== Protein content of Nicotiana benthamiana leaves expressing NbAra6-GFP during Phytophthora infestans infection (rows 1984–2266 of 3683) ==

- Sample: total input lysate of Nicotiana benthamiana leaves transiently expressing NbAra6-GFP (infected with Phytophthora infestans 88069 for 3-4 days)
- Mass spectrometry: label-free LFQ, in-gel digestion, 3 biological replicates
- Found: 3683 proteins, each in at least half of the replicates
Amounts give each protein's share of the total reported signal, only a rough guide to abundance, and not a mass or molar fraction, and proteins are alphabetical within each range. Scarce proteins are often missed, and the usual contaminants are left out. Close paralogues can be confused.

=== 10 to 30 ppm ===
- eukaryotic translation initiation factor 5A-1 (XP_016502573.1) (NbD000793.1)
- nascent polypeptide-associated complex subunit alpha-like protein 1 isoform X1 (XP_019251510.1) (NbD000955.1)
- 60S acidic ribosomal protein P2A-like (XP_016477264.1) (NbD001025.1)
- 60S ribosomal protein L3-2-like (XP_016443425.1) (NbD001331.1)
- uncharacterized protein At4g14342-like (XP_016498548.1) (NbD001355.1)
- ras-related protein RABD1-like (XP_016461491.1) (NbD001542.1)
- PME inhibitor (CBA10126.1) (NbD001568.1)
- protein ACCUMULATION AND REPLICATION OF CHLOROPLASTS 6, chloroplastic (XP_019265134.1) (NbD001649.1)
- protein PLANT CADMIUM RESISTANCE 8-like (XP_019247272.1) (NbD002327.1)
- eukaryotic translation initiation factor 2 subunit beta-like (XP_016458348.1) (NbD002634.1)
- 40S ribosomal protein S4-like (XP_019250173.1) (NbD002901.1)
- mitochondrial fission 1 protein A-like (XP_019257545.1) (NbD002985.1)
- phytochrome-associated serine/threonine-protein phosphatase 3 isoform X1 (XP_016489709.1) (NbD003354.1)
- probable xyloglucan endotransglucosylase/hydrolase protein (XP_016462269.1) (NbD003593.1)
- 26S protease regulatory subunit 6A homolog (XP_019227878.1) (NbD003605.1)
- 60S ribosomal protein L18-2-like (XP_019243667.1) (NbD003621.1)
- vacuolar protein sorting-associated protein 26A (XP_016473537.1) (NbD004015.1)
- FAD-dependent urate hydroxylase-like (XP_016505392.1) (NbD004087.1)
- pentatricopeptide repeat-containing protein At4g16390, chloroplastic (XP_009796358.1) (NbD004135.1)
- ras-related protein YPT3 (XP_016503553.1) (NbD004376.1)
- 28 kDa ribonucleoprotein, chloroplastic (XP_019262668.1) (NbD004476.1)
- superoxide dismutase (NbD004559.1)
- uncharacterized protein LOC107820575 (XP_016502367.1) (NbD005070.1)
- uncharacterized protein LOC109214029 (XP_019233443.1) (NbD005156.1)
- WW domain-containing protein C11B10.08-like (XP_016438581.1) (NbD005368.1)
- probable mitochondrial-processing peptidase subunit beta, mitochondrial (XP_009610110.1) (NbD005649.1)
- 5-epi-aristolochene synthase-like (XP_016454399.1) (NbD006015.1)
- subtilisin-like protease SBT1.7 (XP_016445807.1) (NbD006086.1)
- 5-oxoprolinase-like (XP_016482820.1) (NbD006165.1)
- long chain acyl-CoA synthetase 1-like (XP_016457061.1) (NbD006717.1)
- aspartate carbamoyltransferase 1, chloroplastic-like (XP_016485222.1) (NbD006790.1)
- aldehyde dehydrogenase family 2 member B4, mitochondrial-like isoform X1 (XP_019264496.1) (NbD006807.1)
- mannose-1-phosphate guanylyltransferase 1-like (XP_009797662.1) (NbD006819.1)
- fumarate hydratase 1, mitochondrial-like (XP_009778289.1) (NbD007275.1)
- VAMP-like protein YKT61 (XP_019258785.1) (NbD007573.1)
- cannabidiolic acid synthase-like (XP_016464531.1) (NbD007720.1)
- protein TIC 100 isoform X1 (XP_009616746.1) (NbD007742.1)
- ATP synthase subunit gamma, mitochondrial-like (XP_019243730.1) (NbD007911.1)
- oxysterol-binding protein-related protein 3A (XP_019254637.1) (NbD008383.1)
- transmembrane 9 superfamily member 9-like (XP_016468253.1) (NbD008684.1)
- probable protein phosphatase 2C 10 isoform X1 (XP_019249944.1) (NbD010898.1)
- outer envelope pore protein 24A, chloroplastic-like (XP_016468543.1) (NbD010907.1)
- Partial, hexokinase (AAP40021.1) (NbD010989.1)
- importin beta-like SAD2 (XP_009613928.1) (NbD011024.1)
- histone deacetylase complex subunit SAP18-like (XP_016499525.1) (NbD011223.1)
- uncharacterized protein LOC109239933 (XP_019262084.1) (NbD011432.1)
- clathrin light chain 1-like (XP_016434604.1) (NbD011498.1)
- uncharacterized protein LOC107813666 (XP_016494436.1) (NbD012015.1)
- acyl-acyl carrier protein thioesterase ATL3, chloroplastic-like (XP_019236532.1) (NbD012027.1)
- pyruvate dehydrogenase E1 component subunit alpha, mitochondrial (XP_016477579.1) (NbD012395.1)
- uncharacterized protein LOC109243254 isoform X1 (XP_019265713.1) (NbD012468.1)
- calnexin homolog 1-like (XP_019234878.1) (NbD012525.1)
- GTP-binding protein SAR1B-like (XP_019236005.1) (NbD012676.1)
- stomatin-like protein 2, mitochondrial (XP_016458962.1) (NbD012883.1)
- nudix hydrolase 3 isoform X1 (XP_018633242.1) (NbD013138.1)
- cysteine proteinase 15A-like (XP_009776238.1) (NbD013278.1)
- RWD domain-containing protein 1 (XP_019233576.1) (NbD013742.1)
- coatomer subunit zeta-2-like (XP_016512070.1) (NbD013921.1)
- 60S ribosomal protein L32-1-like (XP_019262403.1) (NbD014004.1)
- psbP domain-containing protein 2, chloroplastic-like isoform X1 (XP_016452234.1) (NbD014126.1)
- glycine--tRNA ligase, mitochondrial 1-like (XP_019244090.1) (NbD014128.1)
- MAR-binding filament-like protein 1-1 (XP_009804470.1) (NbD015540.1)
- protein CHLORORESPIRATORY REDUCTION 6, chloroplastic-like (XP_016493131.1) (NbD015738.1)
- sodium/pyruvate cotransporter BASS2, chloroplastic (XP_019253406.1) (NbD015802.1)
- valine--tRNA ligase, chloroplastic/mitochondrial 2 isoform X1 (XP_019247144.1) (NbD016593.1)
- 26S proteasome non-ATPase regulatory subunit 12 homolog A-like (XP_016516015.1) (NbD016957.1)
- photosynthetic NDH subunit of lumenal location 3, chloroplastic-like (XP_016445648.1) (NbD017096.1)
- suberization-associated anionic peroxidase-like (XP_016471827.1) (NbD018136.1)
- uncharacterized protein LOC109217160 (XP_019236932.1) (NbD018311.1)
- prohibitin-1, mitochondrial-like (XP_019263650.1) (NbD018346.1)
- uricase-2 isozyme 1 (XP_019231380.1) (NbD018560.1)
- dihydrolipoyllysine-residue acetyltransferase component 4 of pyruvate dehydrogenase complex, chloroplastic-like (XP_016438830.1) (NbD018950.1)
- probable methyltransferase PMT3 (XP_019259346.1) (NbD018978.1)
- glycine-rich RNA-binding protein 4, mitochondrial-like (XP_009601004.1) (NbD019157.1)
- NbD019532.1
- kirola-like (XP_009616726.1) (NbD019588.1)
- bifunctional 3-dehydroquinate dehydratase/shikimate dehydrogenase, chloroplastic-like isoform X2 (XP_019253575.1) (NbD020061.1)
- T-complex protein 1 subunit zeta 1 (XP_019223578.1) (NbD020449.1)
- ALY protein (CAJ44458.1) (NbD020462.1)
- zinc finger CCCH domain-containing protein 14-like (XP_019245694.1) (NbD020564.1)
- heat shock protein 90-6, mitochondrial (XP_019239508.1) (NbD021021.1)
- 1-aminocyclopropane-1-carboxylate oxidase (XP_019249378.1) (NbD021435.1)
- chlorophyll(ide) b reductase NOL, chloroplastic (XP_019263152.1) (NbD021905.1)
- ER membrane protein complex subunit 8/9 homolog (XP_019255744.1) (NbD022039.1)
- 60S ribosomal protein L7-2 (XP_019262847.1) (NbD022222.1)
- actin-depolymerizing factor 2-like (XP_019263025.1) (NbD022342.1)
- syntaxin-51-like isoform X1 (XP_016501505.1) (NbD022427.1)
- Partial, putative septum site-determining protein minD homolog, chloroplastic (XP_016432981.1) (NbD022480.1)
- 3-ketoacyl-CoA thiolase 2, peroxisomal-like (XP_009629663.1) (NbD022809.1)
- vacuolar protein sorting-associated protein 29-like (XP_019247893.1) (NbD022841.1)
- uncharacterized protein At2g34160-like (XP_019232790.1) (NbD023007.1)
- protein LOW PSII ACCUMULATION 1, chloroplastic-like (XP_016496469.1) (NbD023251.1)
- probable plastid-lipid-associated protein 8, chloroplastic (XP_019254818.1) (NbD023315.1)
- peptidyl-prolyl cis-trans isomerase CYP18-1 isoform X2 (XP_019228361.1) (NbD023316.1)
- oxygen-dependent coproporphyrinogen-III oxidase, chloroplastic (XP_009793819.1) (NbD023369.1)
- phospholipase A2-alpha (XP_019235685.1) (NbD023416.1)
- phospholipase D alpha 1-like isoform X1 (XP_019231781.1) (NbD023509.1)
- TOM1-like protein 2 (XP_016499137.1) (NbD023596.1)
- tubulin beta-1 chain (XP_019239704.1) (NbD023815.1)
- importin-5-like (XP_019251235.1) (NbD023997.1)
- argininosuccinate lyase, chloroplastic (XP_019260998.1) (NbD024034.1)
- very-long-chain 3-oxoacyl-CoA reductase 1 (XP_009590833.1) (NbD024270.1)
- uncharacterized protein LOC107773755 (XP_016448667.1) (NbD024902.1)
- 40S ribosomal protein S6-like (XP_019230741.1) (NbD024953.1)
- ran-binding protein 1 homolog b-like (XP_016515253.1) (NbD025536.1)
- 60S ribosomal protein L26-1-like (XP_016498484.1) (NbD025691.1)
- uncharacterized protein LOC104104985 isoform X1 (XP_009611505.1) (NbD025866.1)
- UDP-glucose 6-dehydrogenase 3-like (XP_016474815.1) (NbD026061.1)
- ATP-citrate synthase beta chain protein 2 isoform X1 (XP_009789290.1) (NbD026492.1)
- uncharacterized protein LOC104213436 (XP_009761238.1) (NbD026723.1)
- peroxisomal membrane protein 11C (XP_019243249.1) (NbD027245.1)
- miraculin-like (XP_016492647.1) (NbD027500.1)
- peptidyl-prolyl cis-trans isomerase CYP22-like (XP_016482488.1) (NbD027623.1)
- ribosome-binding factor PSRP1, chloroplastic-like (XP_016459845.1) (NbD027643.1)
- trafficking protein particle complex subunit 6B (XP_019243339.1) (NbD027717.1)
- gamma carbonic anhydrase 1, mitochondrial-like (XP_019241782.1) (NbD027742.1)
- thioredoxin H9-like (XP_019231349.1) (NbD027853.1)
- 60S ribosomal protein L10a-1 (XP_019249427.1) (NbD027909.1)
- 30S ribosomal protein 3, chloroplastic-like (XP_016436838.1) (NbD028165.1)
- translation initiation factor IF-2, chloroplastic-like (XP_016514188.1) (NbD028301.1)
- uroporphyrinogen decarboxylase 1, chloroplastic-like (XP_016479184.1) (NbD028348.1)
- dynamin-related protein 5A (XP_019229600.1) (NbD028787.1)
- biotin carboxyl carrier protein of acetyl-CoA carboxylase, chloroplastic-like isoform X1 (XP_019263398.1) (NbD028864.1)
- probable xyloglucan endotransglucosylase/hydrolase protein 23 (XP_019247168.1) (NbD028959.1)
- uncharacterized protein LOC107771029 (XP_016445843.1) (NbD029061.1)
- dihydrolipoyl dehydrogenase 2, chloroplastic-like (XP_019254283.1) (NbD029366.1)
- 40S ribosomal protein S8-like (XP_016452340.1) (NbD029639.1)
- protein YLS9-like (XP_019265430.1) (NbD030355.1)
- fasciclin-like arabinogalactan protein 8 (XP_009785088.1) (NbD030763.1)
- glucan endo-1,3-beta-glucosidase, acidic isoform GL161 (XP_009801409.1) (NbD030941.1)
- uncharacterized protein LOC107814072 (XP_016494888.1) (NbD031550.1)
- ras-related protein RABD1 (XP_019243129.1) (NbD031639.1)
- uncharacterized protein LOC109206341 (XP_019224709.1) (NbD032006.1)
- isocitrate dehydrogenase (NbD032401.1)
- lysine--tRNA ligase, chloroplastic/mitochondrial (XP_019244049.1) (NbD032404.1)
- protein FMP32, mitochondrial-like (XP_016432788.1) (NbD032670.1)
- enolase-like (XP_009764205.1) (NbD033120.1)
- alpha-1,4-glucan-protein synthase (NbD033229.1)
- DEAD-box ATP-dependent RNA helicase 37-like (XP_019243106.1) (NbD033387.1)
- protein argonaute 4-like (XP_019252085.1) (NbD033587.1)
- uncharacterized protein LOC107783329 (XP_016459781.1) (NbD033639.1)
- protein EXORDIUM-like (XP_019226031.1) (NbD033696.1)
- calmodulin (XP_019228381.1) (NbD033746.1)
- thioredoxin-like protein HCF164, chloroplastic (XP_016503898.1) (NbD034184.1)
- uncharacterized protein LOC104097318 (XP_009602172.1) (NbD034198.1)
- probable mitochondrial import inner membrane translocase subunit TIM21 (XP_019252274.1) (NbD034796.1)
- glutamyl-tRNA(Gln) amidotransferase subunit B, chloroplastic/mitochondrial (XP_019253698.1) (NbD035002.1)
- probable alpha,alpha-trehalose-phosphate synthase (NbD035088.1)
- 1,2-dihydroxy-3-keto-5-methylthiopentene dioxygenase 2 (XP_016511232.1) (NbD035195.1)
- eukaryotic translation initiation factor 2 subunit gamma-like (XP_016508174.1) (NbD035602.1)
- uncharacterized protein At4g28440-like (XP_016489442.1) (NbD035929.1)
- eukaryotic translation initiation factor 3 subunit J-A-like isoform X1 (XP_016514258.1) (NbD036019.1)
- histone H2B.3 (XP_019235504.1) (NbD036082.1)
- geranylgeranyl diphosphate reductase, chloroplastic (XP_016459713.1) (NbD036095.1)
- 4-alpha-glucanotransferase, chloroplastic/amyloplastic isoform X1 (XP_019266351.1) (NbD036354.1)
- phosphoglycolate phosphatase 2-like (XP_019237884.1) (NbD036664.1)
- Partial, ATP-dependent Clp protease ATP-binding subunit ClpA homolog CD4B, chloroplastic-like isoform X1 (XP_019243403.1) (NbD037217.1)
- protein LOW PSII ACCUMULATION 1, chloroplastic-like (XP_016455569.1) (NbD037253.1)
- enoyl-[acyl-carrier-protein] reductase (NbD037323.1)
- protein PAM68, chloroplastic (XP_019239654.1) (NbD037384.1)
- threonine--tRNA ligase, mitochondrial 1 (XP_019227657.1) (NbD037529.1)
- glycerate dehydrogenase (XP_009782769.1) (NbD037785.1)
- syntaxin-22-like (XP_019227544.1) (NbD037796.1)
- 26S proteasome non-ATPase regulatory subunit 4 homolog (XP_019229271.1) (NbD037977.1)
- acetylajmalan esterase-like (XP_016511304.1) (NbD038119.1)
- glutathione S-transferase U17-like (XP_009770048.1) (NbD038259.1)
- photosynthetic NDH subunit of subcomplex B 1, chloroplastic (XP_019243809.1) (NbD038322.1)
- peptidyl-prolyl cis-trans isomerase CYP21-3, mitochondrial-like (XP_009792364.1) (NbD038381.1)
- histone H2B-like (XP_019245582.1) (NbD038830.1)
- 40S ribosomal protein S3a (XP_019247516.1) (NbD038896.1)
- syntaxin-71-like (XP_016462980.1) (NbD039277.1)
- receptor-like protein 12 isoform X2 (XP_016444458.1) (NbD039416.1)
- protein TRIGALACTOSYLDIACYLGLYCEROL 2, chloroplastic (XP_016491253.1) (NbD039459.1)
- 5-methyltetrahydropteroyltriglutamate--homocysteine methyltransferase-like (XP_019232886.1) (NbD039658.1)
- uncharacterized protein At4g28440-like (XP_009784162.1) (NbD039705.1)
- acetyl-coenzyme A synthetase, chloroplastic/glyoxysomal-like isoform X1 (XP_019249094.1) (NbD040104.1)
- protein TRIGALACTOSYLDIACYLGLYCEROL 4, chloroplastic (XP_019245132.1) (NbD040200.1)
- developmentally-regulated G-protein 2 (XP_019253515.1) (NbD040669.1)
- probable glutathione S-transferase (XP_009606319.1) (NbD041403.1)
- 14-3-3 protein 10 (XP_016499239.1) (NbD042359.1)
- eukaryotic translation initiation factor 5A-2-like (XP_016471381.1) (NbD042543.1)
- protein TIC 40, chloroplastic (XP_019234061.1) (NbD042626.1)
- outer envelope protein 64, chloroplastic (XP_019224520.1) (NbD042788.1)
- protein YLS3-like (XP_016457224.1) (NbD042806.1)
- probable mitochondrial-processing peptidase subunit beta, mitochondrial (XP_018628756.1) (NbD042819.1)
- NbD042833.1
- uncharacterized protein LOC104211185 (XP_009758495.1) (NbD042857.1)
- ubiquitin-activating enzyme E1 1-like isoform X2 (XP_019234013.1) (NbD043564.1)
- uncharacterized protein LOC107799142 (XP_016477710.1) (NbD043800.1)
- uncharacterized protein LOC107810922 (XP_016491244.1) (NbD043866.1)
- quinone oxidoreductase-like protein 2 homolog (XP_016512368.1) (NbD043992.1)
- Partial, thylakoid lumenal protein At1g12250, chloroplastic (XP_009804647.1) (NbD044258.1)
- uncharacterized protein LOC104099586 (XP_018627435.1) (NbD044502.1)
- 14-3-3 protein 8 isoform X1 (XP_018629965.1) (NbD044603.1)
- uncharacterized protein LOC109211439 (XP_019230515.1) (NbD044847.1)
- cinnamoyl-CoA reductase 2-like (XP_019244821.1) (NbD045158.1)
- methionine--tRNA ligase, mitochondrial (XP_009759287.1) (NbD045315.1)
- mitochondrial Rho GTPase 1-like (XP_016497458.1) (NbD045405.1)
- eukarytic translation initiation factor (AHA36685.1) (NbD045868.1)
- elongation factor 1-gamma 2-like isoform X2 (XP_016509962.1) (NbD046227.1)
- uncharacterized N-acetyltransferase ycf52-like (XP_016466996.1) (NbD046323.1)
- 6-phosphogluconate dehydrogenase, decarboxylating 3 (XP_016467016.1) (NbD046324.1)
- protein CHLORORESPIRATORY REDUCTION 7, chloroplastic-like (XP_016464988.1) (NbD046329.1)
- uncharacterized protein LOC104238234 isoform X1 (XP_009790839.1) (NbD046341.1)
- 40S ribosomal protein S8-like (XP_016446407.1) (NbD046392.1)
- photosystem I assembly protein Ycf4 (plastid) (NP_054510.1) (NbD046980.1)
- uncharacterized protein LOC109211571 (XP_019230664.1) (NbD047015.1)
- protein sym-1 (XP_009617141.1) (NbD047027.1)
- alpha-soluble NSF attachment protein-like (XP_016455559.1) (NbD047169.1)
- cysteine synthase-like isoform X1 (XP_019259783.1) (NbD047255.1)
- 40S ribosomal protein S24-1 (XP_019259789.1) (NbD047260.1)
- phytoene dehydrogenase, chloroplastic/chromoplastic (XP_009803718.1) (NbD047509.1)
- heme oxygenase 1, chloroplastic (XP_019246804.1) (NbD048152.1)
- probable carbohydrate esterase At4g34215 (XP_009803448.1) (NbD048783.1)
- thioredoxin reductase NTRB-like (XP_019236930.1) (NbD049046.1)
- abscisic stress-ripening protein 2-like (XP_016502375.1) (NbD049064.1)
- non-specific lipid-transfer protein 1-like (XP_016510583.1) (NbD049071.1)
- uncharacterized protein LOC109209257 (XP_019228035.1) (NbD049744.1)
- fructose-1,6-bisphosphatase class 1-like (XP_016433716.1) (NbD049779.1)
- single-stranded DNA-binding protein WHY1, chloroplastic-like (XP_019257017.1) (NbD049902.1)
- ras-related protein RABB1b isoform X1 (XP_019223660.1) (NbD050026.1)
- uncharacterized protein LOC107783758 (XP_016460269.1) (NbD050466.1)
- zeaxanthin epoxidase, chloroplastic-like (XP_016437945.1) (NbD050662.1)
- uncharacterized protein At5g64816 (XP_019249560.1) (NbD050787.1)
- NADH dehydrogenase [ubiquinone] 1 alpha subcomplex subunit 8-B-like (XP_019231708.1) (NbD051193.1)
- eukaryotic translation initiation factor 5A-1/2 (XP_016480384.1) (NbD051419.1)
- probable inactive receptor kinase At2g26730 (XP_019240080.1) (NbD051424.1)
- putative leucine--tRNA ligase, mitochondrial (XP_009800377.1) (NbD052264.1)
- protein CURVATURE THYLAKOID 1D, chloroplastic-like (XP_016492285.1) (NbD052300.1)
- pyrophosphate--fructose 6-phosphate 1-phosphotransferase subunit alpha (XP_019252015.1) (NbD052363.1)
- ran-binding protein 1 homolog c-like (XP_016446173.1) (NbD052403.1)
- 4-hydroxyphenylpyruvate dioxygenase-like (XP_016449697.1) (NbD052551.1)
- putative glucose-6-phosphate 1-epimerase (XP_016484535.1) (NbD052698.1)
- UPF0548 protein At2g17695 (XP_009757786.1) (NbD053134.1)
- ADP-ribosylation factor-like protein 8A (XP_016490012.1) (NbD053150.1)
- membrane magnesium transporter (XP_019250016.1) (NbD053195.1)
- 1-aminocyclopropane-1-carboxylate oxidase homolog 4-like isoform X1 (XP_019228220.1) (NbE03054544.1)
- monocopper oxidase-like protein SKU5 (XP_019243701.1) (NbE03054712.1)
- actin (XP_019265019.1) (NbE03055418.1)
- U2 small nuclear ribonucleoprotein A (XP_019243928.1) (NbE03055518.1)
- alanine--tRNA ligase, chloroplastic/mitochondrial (XP_019244103.1) (NbE03055964.1)
- RNA-binding protein CP33, chloroplastic (XP_019253668.1) (NbE03056555.1)
- glucose-1-phosphate adenylyltransferase large subunit 3, chloroplastic/amyloplastic-like (XP_016486137.1) (NbE03056791.1)
- KH domain-containing protein At4g18375 (XP_009763945.1) (NbE03057303.1)
- eukaryotic initiation factor 4A-15 (XP_019248808.1) (NbE03058193.1)
- histidinol dehydrogenase, chloroplastic isoform X1 (XP_018627282.1) (NbE03058552.1)
- enoyl-CoA delta isomerase 2, peroxisomal-like (XP_016483941.1) (NbE03059823.1)
- blue copper protein-like (XP_019234792.1) (NbE03059859.1)
- thioredoxin-like protein AAED1, chloroplastic (XP_016447214.1) (NbE03059912.1)
- 2-phytyl-1,4-beta-naphthoquinone methyltransferase, chloroplastic (XP_019247140.1) (NbE03060041.1)
- protein YLS9-like (XP_019265430.1) (NbE03060182.1)
- peptidyl-prolyl cis-trans isomerase CYP18-2 (XP_019263842.1) (NbE03060397.1)
- uncharacterized protein LOC107819854 (XP_016501493.1) (NbE03060919.1)
- protein PLANT CADMIUM RESISTANCE 8-like (XP_016491483.1) (NbE03061357.1)
- MFP1 attachment factor 1-like (XP_019267088.1) (NbE03061938.1)
- glycine-rich RNA-binding protein-like (XP_019261400.1) (NbE03062345.1)
- uncharacterized protein LOC109215312 (XP_019234898.1) (NbE05063150.1)
- remorin-like (XP_016471229.1) (NbE05064241.1)
- NAD-dependent malic enzyme 62 kDa isoform, mitochondrial (XP_019250038.1) (NbE05064389.1)
- binding partner of ACD11 1-like (XP_016504333.1) (NbE05064533.1)
- RNA polymerase alpha subunit (plastid) (NP_054532.1) (NbE05064544.1)
- uncharacterized protein LOC107825342 (XP_016507675.1) (NbE05064902.1)
- coatomer subunit beta-2 isoform X1 (XP_019244112.1) (NbE05065315.1)
- dolichyl-diphosphooligosaccharide--protein glycosyltransferase subunit DAD1 (XP_019231372.1) (NbE05065523.1)
- 26S proteasome non-ATPase regulatory subunit 13 homolog B-like (XP_016486092.1) (NbE05066085.1)
- cytochrome P450 97B2, chloroplastic isoform X1 (XP_009784850.1) (NbE05066496.1)
- tryptophan--tRNA ligase, chloroplastic/mitochondrial isoform X1 (XP_019253324.1) (NbE05066497.1)
- psbP domain-containing protein 3, chloroplastic-like (XP_016470833.1) (NbE05066500.1)
- dihydrolipoyl dehydrogenase, mitochondrial (XP_016494482.1) (NbE05066954.1)
- uncharacterized protein LOC104217073 isoform X2 (XP_009765533.1) (NbE05067404.1)
- 2-isopropylmalate synthase B (XP_019233665.1) (NbE05068512.1)
- Partial, uncharacterized protein LOC107772121 (XP_016447092.1) (NbE44070753.1)
- 3-phosphoshikimate 1-carboxyvinyltransferase 1, chloroplastic (XP_016494686.1) (NbE44070847.1)
- UBP1-associated protein 2C-like (XP_016463636.1) (NbE44071192.1)
- histone H1-like (XP_019229955.1) (NbE44071683.1)
- S-adenosylmethionine synthase 1 (XP_016490264.1) (NbE44071815.1)
- 60S ribosomal protein L6-like (XP_019245444.1) (NbE44071949.1)
- thioredoxin-like 3-2, chloroplastic isoform X1 (XP_016443110.1) (NbE44072454.1)
- fructose-1,6-bisphosphatase, cytosolic-like isoform X2 (XP_009762611.1) (NbE44072831.1)
- polyadenylate-binding protein RBP45-like (XP_019225660.1) (NbE44072868.1)
- tobamovirus multiplication protein 2A-like (XP_016505216.1) (NbE44073377.1)
- heat shock 70 kDa protein 15-like (XP_019237220.1) (NbE44074027.1)
- K( ) efflux antiporter 2, chloroplastic-like (XP_009768183.1) (NbE44074130.1)